**Map4k3, Mitogen-activated protein kinase kinase kinase kinase 3 in Rattus norvegicus**

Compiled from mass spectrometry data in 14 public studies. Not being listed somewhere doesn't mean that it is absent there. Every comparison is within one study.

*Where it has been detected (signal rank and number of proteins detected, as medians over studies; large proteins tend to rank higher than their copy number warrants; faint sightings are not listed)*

- lateral septum [rank 1200 of 3800 (1 study)]
- frontal cortex [rank 1700 of 6700 (1 study)]
- nucleus accumbens [rank 2000 of 5900 (2 studies, 1900 to 2100)]
- medial prefrontal cortex [rank 2400 of 4500 (1 study)]
- brain [rank 3000 of 6100 (2 studies, 2700 to 3200)]
- hippocampus [rank 3200 of 6800 (4 studies, 2800 to 3300)]
- spinal cord [rank 3100 of 6000 (2 studies, 3000 to 3200)]
- INS-1E cells [rank 6800 of 10000 (1 study)]

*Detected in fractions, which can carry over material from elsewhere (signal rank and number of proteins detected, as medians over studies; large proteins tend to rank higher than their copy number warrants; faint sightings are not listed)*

- frontal cortex, synaptosomes [rank 1700 of 6700 (1 study)]

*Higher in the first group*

- Tbx18 transduction vs GFP transduction [neonatal rat ventricular myocytes in culture]: 1.3× (n=5)